Oryza sativa Os05g0346500 (mannosyl-glycoprotein endo-beta-N-acetylglucosaminidase) [A0A0P0WKZ6]

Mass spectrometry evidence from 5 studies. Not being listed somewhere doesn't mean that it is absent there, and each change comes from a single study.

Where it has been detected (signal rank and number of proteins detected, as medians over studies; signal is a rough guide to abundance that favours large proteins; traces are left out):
  shoot (Oryza sativa with Rhizoctonia solani) [no. 2300 of 4300 (1 study)]
  shoot [no. 2300 of 4300 (1 study)]
  seedling [no. 2500 of 4200 (1 study)]
  leaf [no. 4500 of 7500 (3 studies, 3300 to 5000)]